**HRD1A ERAD-associated E3 ubiquitin-protein ligase HRD1A, Arabidopsis thaliana**

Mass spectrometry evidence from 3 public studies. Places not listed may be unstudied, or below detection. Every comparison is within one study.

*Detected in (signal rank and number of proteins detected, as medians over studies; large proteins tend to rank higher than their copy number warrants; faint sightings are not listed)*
* root; no. 3200 of 4800 (1 study)
* seedling; no. 3900 of 6800 (1 study)

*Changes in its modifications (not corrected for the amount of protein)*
* K485 ubiquitination (K-ε-GG) (Q9LW77): dexamethasone (10 µM, 6 h, VND7 induction) vs mock, in VND7-VP16-GR line [10-day-old Arabidopsis thaliana seedlings]: 1.6x higher (n=4)